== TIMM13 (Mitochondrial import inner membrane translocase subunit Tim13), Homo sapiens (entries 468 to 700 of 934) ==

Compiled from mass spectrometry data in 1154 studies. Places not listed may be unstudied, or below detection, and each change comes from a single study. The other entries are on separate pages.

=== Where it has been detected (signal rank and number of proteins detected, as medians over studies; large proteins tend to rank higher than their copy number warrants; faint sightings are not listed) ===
pancreatic tumor epithelium | no. 1600 of 3200 (1 study)
OE19 cells | no. 1600 of 3200 (1 study)
MD55A3 cells | no. 2500 of 7700 (1 study)
valve interstitial cells | no. 2500 of 7600 (1 study)
enteroids | no. 2300 of 6300 (1 study)
HPAC cells | no. 1900 of 4300 (2 studies, 1600 to 2100)
CD3+ T cells | no. 1600 of 3100 (1 study)
HK-2 cells (Homo sapiens with Severe acute respiratory syndrome coronavirus 2) | no. 1900 of 4300 (1 study)
MDA-MB-468 cells | no. 2200 of 5600 (5 studies, 1100 to 3200)
LS1034 cells | no. 2600 of 7900 (1 study)
mitral valve | no. 1600 of 3000 (1 study)
liver spheroids | no. 1800 of 3700 (2 studies, 960 to 2600)
KURAMOCHI cells | no. 2100 of 5100 (1 study)
aortic valve | no. 1800 of 3800 (1 study)
Patu-T cells | no. 1500 of 2800 (1 study)
A673 cells | no. 2300 of 6300 (1 study)
A549 cells (Homo sapiens with Simian adenovirus Y25 with Severe acute respiratory syndrome coronavirus 2) | no. 2400 of 6400 (1 study)
lung | no. 2300 of 5800 (5 studies, 1100 to 4300)
BT-474 cells | no. 2300 of 5800 (4 studies, 690 to 3000)
T-ALL cells | no. 2600 of 7500 (1 study)
CaOV3 cells | no. 2100 of 5000 (1 study)
OV81.2 cells | no. 2500 of 7200 (1 study)
cerebral cortex | no. 2000 of 4600 (4 studies, 1300 to 2300)
adrenal gland | no. 2500 of 6900 (2 studies, 900 to 4000)
stratum corneum | no. 1800 of 3500 (1 study)
bone marrow mesenchymal stromal cells | no. 2100 of 4800 (2 studies, 2000 to 2100)
RERF-LC-KJ cells | no. 1700 of 3300 (1 study)
brainstem organoids | no. 1600 of 3000 (1 study)
Ewing sarcoma cells | no. 2600 of 7300 (1 study)
iPSC-derived cardiac cells | no. 2500 of 6800 (1 study)
U1 cells (Homo sapiens with Human immunodeficiency virus 1) | no. 2400 of 6400 (1 study)
bone marrow mesenchymal progenitor cells | no. 1800 of 3500 (1 study)
dermal microvascular endothelial cells | no. 2500 of 6700 (2 studies, 1700 to 3300)
HFF-1 cells (Homo sapiens with Human betaherpesvirus 5) | no. 2200 of 5100 (1 study)
A-498 cells | no. 2200 of 5300 (2 studies, 1700 to 2800)
temporal cortex | no. 2200 of 5300 (1 study)
HFE145 cells | no. 1500 of 2400 (1 study)
A549-hACE2 cells | no. 2500 of 6700 (1 study)
SW1463 cells | no. 2900 of 8600 (1 study)
A549-hACE2 cells (Homo sapiens with Severe acute respiratory syndrome coronavirus 2) | no. 2500 of 6700 (1 study)
pancreatic cancer cells | no. 2600 of 7000 (2 studies)
D283 Med cells | no. 3000 of 9600 (1 study)
podocytes | no. 1500 of 2400 (1 study)
LNCaP AI cells | no. 2500 of 6700 (1 study)
LX-2 cells | no. 2700 of 7300 (2 studies, 1800 to 3500)
dermal lymphatic endothelial cells | no. 2100 of 4600 (1 study)
CD8+ T cells | no. 1600 of 2600 (1 study)
paraganglioma | no. 1800 of 3500 (1 study)
pancreatic tumor | no. 2800 of 8200 (2 studies, 2700 to 3000)
adipose tissue mast cells | no. 1700 of 3000 (1 study)
skin mast cells | no. 1700 of 2900 (1 study)
MOLT-4 cells | no. 2300 of 5600 (2 studies, 1800 to 2800)
CA1 region of hippocampus | no. 2300 of 5300 (1 study)
brain | no. 2100 of 4700 (5 studies, 1300 to 2400)
THP-1 cells (Homo sapiens with Semliki Forest virus) | no. 2200 of 4900 (1 study)
AML blasts | no. 2400 of 5800 (2 studies, 1900 to 2900)
T2 cells | no. 2200 of 4700 (1 study)
ovarian clear cell carcinoma cells | no. 2500 of 6100 (1 study)
cancer cell lines | no. 2600 of 6900 (2 studies)
low-density neutrophils | no. 1800 of 3200 (1 study)
luminal progenitor cells | no. 2400 of 5800 (1 study)
trigeminal ganglion | no. 1500 of 2300 (1 study)
MCF7 and T47D cells | no. 2700 of 7400 (1 study)
conventional CD4+ T cells | no. 1700 of 3000 (1 study)
bladder cancer cell lines | no. 2200 of 4900 (1 study)
gingival fibroblasts (Homo sapiens with Human alphaherpesvirus 1) | no. 2300 of 5200 (1 study)
hepatocyte-like cells | no. 1800 of 3300 (1 study)
ileum | no. 1900 of 3500 (1 study)
GSC456 glioblastoma stem cells | no. 2700 of 7000 (1 study)
WPMY-1 cells | no. 1800 of 3100 (1 study)
monocytes | no. 1900 of 3400 (2 studies, 1600 to 2200)
BLM cells | no. 2900 of 7700 (1 study)
memory T cells | no. 2400 of 5500 (1 study)
regulatory T cells | no. 1800 of 3100 (1 study)
tumor pericytes | no. 2400 of 5600 (1 study)
1BR3-hTERT cells | no. 2800 of 7400 (1 study)
SKOV3-IP1 cells | no. 2600 of 6300 (1 study)
HPB-ALL cells | no. 1900 of 3200 (1 study)
entorhinal cortex | no. 2300 of 4800 (1 study)
ascending colon | no. 1600 of 2300 (1 study)
colon mucosa | no. 2100 of 4200 (3 studies, 2100 to 2500)
urinary bladder | no. 2200 of 4600 (1 study)
451Lu cells | no. 2100 of 4000 (1 study)
prefrontal cortex | no. 3100 of 8500 (1 study)
liver sinusoidal endothelial cells | no. 2800 of 6800 (1 study)
hippocampus | no. 2200 of 4200 (3 studies, 1600 to 2700)
myoblasts | no. 2000 of 3400 (1 study)
liver metastasis | no. 2800 of 7000 (1 study)
skin | no. 2000 of 3600 (6 studies, 1100 to 3700)
frontal cortex | no. 2200 of 4100 (3 studies, 930 to 2200)
tonsil | no. 2400 of 5000 (1 study)
SGBS preadipocytes | no. 1700 of 2600 (1 study)
urothelial tumor cells | no. 2100 of 3700 (1 study)
Ewing sarcoma xenograft tumors (Homo sapiens with Mus musculus) | no. 2600 of 5600 (1 study)
intestinal organoid monolayers (Homo sapiens with microbial community) | no. 2700 of 6300 (1 study)
astrocytes | no. 2400 of 4800 (2 studies, 910 to 3900)
CD4+CCR6+ T cells | no. 2400 of 5000 (1 study)
iPSC-derived retinal pigment epithelium | no. 3000 of 7600 (1 study)
placental villi | no. 2000 of 3200 (1 study)
NCI-H1568 cells | no. 2900 of 7200 (1 study)
glioblastoma tumor | no. 1900 of 3100 (1 study)
TT cells | no. 3200 of 8100 (1 study)
OVCAR-8 cells | no. 2700 of 6000 (1 study)
coronary artery smooth muscle cells | no. 2100 of 3600 (2 studies, 1800 to 2500)
skin-derived mast cells | no. 2200 of 4100 (1 study)
premotor cortex | no. 2100 of 3700 (1 study)
lymphoblastoid cells | no. 2100 of 3600 (2 studies, 1800 to 2500)
NLF cells | no. 2100 of 3600 (1 study)
colon submucosa/wall | no. 1900 of 3000 (1 study)
SF188 cells | no. 1900 of 2800 (1 study)
articular chondrocytes | no. 3000 of 7200 (1 study)
SK-HEP-1 cells | no. 2200 of 3600 (1 study)
GP2d cells | no. 2800 of 6200 (1 study)
iPSC-derived neural cells | no. 3300 of 8300 (1 study)
SNU-C5 cells | no. 3200 of 8000 (1 study)
placental villi (Homo sapiens with Zika virus) | no. 2000 of 3200 (1 study)
ARPE-19 cells | no. 2900 of 6600 (2 studies, 1800 to 4100)
frontal lobe | no. 2000 of 2900 (1 study)
SNU-C5 cells (Homo sapiens with Escherichia coli) | no. 3500 of 9100 (1 study)
HFFF-TERT fibroblasts (Homo sapiens with Human betaherpesvirus 5) | no. 3000 of 7000 (2 studies, 1800 to 4300)
BT-549 cells | no. 2800 of 5900 (4 studies, 810 to 4300)
urothelial tumoroids | no. 2300 of 3800 (1 study)
myoblasts (Homo sapiens with Zika virus) | no. 2100 of 3300 (1 study)
bronchoalveolar lavage fluid | no. 2500 of 4600 (1 study)
meibomian gland carcinoma cells | no. 2300 of 3800 (1 study)
PNT1A cells | no. 2700 of 5300 (1 study)
EGI-1 cells | no. 2800 of 5800 (1 study)
foreskin fibroblasts | no. 2700 of 5100 (2 studies, 1700 to 3700)
hepatic progenitor cells | no. 2200 of 3400 (1 study)
muscle-tendon tissue | no. 2100 of 3000 (1 study)
vertebra bone marrow | no. 2800 of 5400 (1 study)
glioma stem cells | no. 3500 of 8500 (2 studies, 2300 to 4700)
macrophages | no. 2400 of 3900 (1 study)
iPSC-derived neuronal cells | no. 3300 of 7600 (1 study)
craniopharyngioma | no. 2300 of 3600 (1 study)
blood platelets | no. 2400 of 4100 (1 study)
HFFF-TERT fibroblasts (Homo sapiens with Vaccinia virus) | no. 3200 of 6900 (2 studies, 2100 to 4300)
ES-2 cells | no. 2700 of 4800 (1 study)
Hs 578T cells | no. 2900 of 5600 (2 studies, 2200 to 3600)
kidney tubular epithelial cells | no. 3700 of 9200 (1 study)
CD4+ CAR-T cells | no. 2800 of 5100 (1 study)
fibroblasts | no. 3200 of 6800 (5 studies, 1600 to 4000)
blood neutrophils | no. 2400 of 4000 (5 studies, 1300 to 3400)
intestinal epithelial cell monolayers | no. 2900 of 5500 (1 study)
meninges | no. 2200 of 3100 (1 study)
femoral artery | no. 2400 of 3600 (1 study)
HFFF-TERT fibroblasts | no. 3300 of 6900 (2 studies, 2100 to 4400)
HEK293T cells (Homo sapiens with Severe acute respiratory syndrome coronavirus 2) | no. 2900 of 5200 (1 study)
UM-UC-3 cells | no. 2900 of 5200 (1 study)
cultured breast cell line | no. 3300 of 6900 (1 study)
NALM-6 cells | no. 3600 of 8100 (1 study)
fibroblasts (Homo sapiens with human cytomegalovirus) | no. 3300 of 6600 (1 study)
THP-1 macrophages (Homo sapiens with Vaccinia virus) | no. 3400 of 7200 (1 study)
renal proximal tubular epithelial cells | no. 3500 of 7500 (1 study)
Calu-3 cells | no. 3500 of 7400 (2 studies, 2600 to 4300)
glioblastoma stem cells | no. 2400 of 3400 (1 study)
metastatic pancreatic ductal adenocarcinoma tumor | no. 3400 of 7000 (1 study)
cancer-associated fibroblasts | no. 3300 of 6700 (2 studies, 3100 to 3600)
SW1990 cells | no. 3400 of 7000 (1 study)
urothelial cells | no. 3600 of 7500 (1 study)
SU.86.86 cells | no. 3700 of 7900 (1 study)
choroid plexus organoids | no. 3300 of 6300 (1 study)
iPSC-derived endothelial cells | no. 3500 of 6700 (1 study)
urothelial cells (Homo sapiens with BK polyomavirus) | no. 3700 of 7500 (1 study)
pancreatic neuroendocrine neoplasm | no. 3600 of 7000 (1 study)
MRC-5 cells | no. 2900 of 4700 (2 studies, 1900 to 4000)
synovial membrane | no. 3600 of 7000 (1 study)
mesangial cells | no. 3500 of 6800 (1 study)
renal proximal tubular epithelial cells (Homo sapiens with BK polyomavirus) | no. 3700 of 7500 (1 study)
exocrine pancreas parenchyma | no. 3300 of 5900 (1 study)
HaCaT cells (Homo sapiens with Human alphaherpesvirus 1) | no. 3300 of 5800 (1 study)
KCNR cells | no. 4000 of 8700 (1 study)
fibroblasts (Homo sapiens with Human betaherpesvirus 5) | no. 3600 of 6900 (1 study)
ERα-CALUX cells | no. 3000 of 4700 (1 study)
Mast97 cells | no. 4100 of 8700 (1 study)
brainstem | no. 2800 of 4000 (1 study)
MAST109 cells | no. 4200 of 8700 (1 study)
pelvis bone marrow | no. 3300 of 5500 (1 study)
cortical organoids | no. 3300 of 5500 (2 studies, 2700 to 3900)
fibroblasts (Homo sapiens with Murine respirovirus) | no. 3800 of 7300 (1 study)
Huh7 cells (Homo sapiens with SARS coronavirus) | no. 3700 of 6500 (1 study)
CD8+ CAR-T cells | no. 3700 of 6400 (1 study)
cervical squamous cell carcinoma cells | no. 3700 of 6300 (1 study)
LM2 cells | no. 4000 of 7400 (1 study)
pericytes (Homo sapiens with Severe acute respiratory syndrome coronavirus 2) | no. 3800 of 6500 (1 study)
Calu-3 cells (Homo sapiens with Severe acute respiratory syndrome coronavirus 2) | no. 4100 of 7400 (3 studies, 3200 to 5300)
Burkitt lymphoma tumor | no. 3300 of 4900 (1 study)
HFFF2 cells (Homo sapiens with Human betaherpesvirus 5) | no. 3900 of 6800 (1 study)
pericytes (Homo sapiens with Human immunodeficiency virus 1 with Severe acute respiratory syndrome coronavirus 2) | no. 3900 of 6500 (1 study)
stem cell-derived cerebral organoids | no. 3600 of 5600 (1 study)
MRC-5 cells (Homo sapiens with Simian adenovirus Y25 with Severe acute respiratory syndrome coronavirus 2) | no. 3800 of 5900 (1 study)
HFFF-TERT fibroblasts (Homo sapiens with human cytomegalovirus) | no. 4200 of 7300 (1 study)
astrocytes (Homo sapiens with Severe acute respiratory syndrome coronavirus 2) | no. 3700 of 5600 (1 study)
astrocytes (Homo sapiens with Human immunodeficiency virus 1 with Severe acute respiratory syndrome coronavirus 2) | no. 3700 of 5600 (1 study)
pleura | no. 3700 of 5500 (1 study)
COR-L24 cells | no. 4600 of 8500 (1 study)
cultured adipocytes | no. 3900 of 6000 (1 study)
iPSC-derived myoblasts | no. 3900 of 5700 (1 study)
patient-derived tumoroids | no. 4200 of 6600 (1 study)
Huh7 cells (Homo sapiens with MERS coronavirus) | no. 4300 of 6900 (1 study)
iPSC-derived astrocytes | no. 4400 of 6900 (3 studies, 1400 to 4600)
pericytes | no. 4500 of 6500 (1 study)
placenta barrier model | no. 4900 of 7000 (1 study)

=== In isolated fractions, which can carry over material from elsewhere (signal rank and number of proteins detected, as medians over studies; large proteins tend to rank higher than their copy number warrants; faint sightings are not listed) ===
Man-13 embryonic stem cells, culture medium | no. 96 of 2300 (1 study)
HEK293 cells, nucleoplasm | no. 150 of 4000 (1 study)
liver, mitochondria | no. 51 of 480 (1 study)
HEK293 cells, mitochondria | no. 190 of 3100 (6 studies, 85 to 850)
Kelly cells, plasma membrane | no. 210 of 3400 (1 study)
HEK293T cells, mitochondria | no. 200 of 2800 (3 studies, 74 to 470)
HL-60 cells, nucleus | no. 190 of 1900 (1 study)
K562 cells, mitochondria soluble fraction | no. 260 of 2200 (1 study)
U2OS cells, mitochondrial membranes | no. 330 of 3600 (1 study)
K562 cells, mitochondria insoluble fraction | no. 330 of 2700 (1 study)
HAP1 cells, mitochondria | no. 340 of 2700 (1 study)
neuroblastoma xenograft, plasma membrane | no. 490 of 4300 (1 study)
KBM-7 cells, chromatin | no. 430 of 3200 (1 study)
SK-N-BE(2)-C cells, plasma membrane | no. 550 of 4900 (1 study)
HEK293 cells, Sarkosyl-soluble fraction | no. 460 of 3300 (1 study)
MDA-MB-231 cells, nucleus | no. 550 of 4600 (1 study)
HD-MB03 cells, nucleus | no. 380 of 2200 (1 study)
induced pluripotent stem cells, mitochondria-enriched membranes | no. 470 of 3300 (1 study)
IMR-5 cells, plasma membrane | no. 550 of 4500 (1 study)
engineered vascular tissue, soluble extract | no. 760 of 8100 (1 study)
NCCIT cells, membranes | no. 500 of 3400 (1 study)
NLF cells, plasma membrane | no. 570 of 4300 (1 study)
SH-SY5Y cells, plasma membrane | no. 590 of 4600 (1 study)
HAP1 cells, nucleus | no. 470 of 2400 (1 study)
BLaER1 cells, chromatin | no. 680 of 4800 (1 study)
KG-1a cells, SMA-resistant membranes | no. 510 of 2700 (1 study)
HEK293 cells, chromatin | no. 800 of 4500 (1 study)
THP-1 cells, culture medium | no. 570 of 2000 (1 study)
HEK293F cells, microsomes | no. 760 of 3500 (1 study)
HEK293 cells, soluble fraction | no. 900 of 4300 (1 study)